**yecH, Uncharacterized protein YecH, Escherichia coli [P46887]**

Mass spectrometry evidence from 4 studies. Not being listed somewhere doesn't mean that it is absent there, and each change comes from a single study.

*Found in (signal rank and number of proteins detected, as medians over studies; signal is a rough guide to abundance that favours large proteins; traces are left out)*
cultured cells — #1700 of 2700 (3 studies, 1300 to 1900)

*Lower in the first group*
fur deletion vs wild type, anaerobic growth [uropathogenic Escherichia coli CFT073 cells grown in MOPS glucose minimal medium]: 2.1-fold (n=3)
aerobic vs anaerobic growth, wild type [Escherichia coli K-12 MG1655 cells grown in MOPS glucose minimal medium]: 5.8-fold (n=3)
Resc4 expression vs natural metC expression [soluble fraction of E. coli delta metC cells grown in minimal medium to stationary phase]: quantified only in metC soluble (n=3)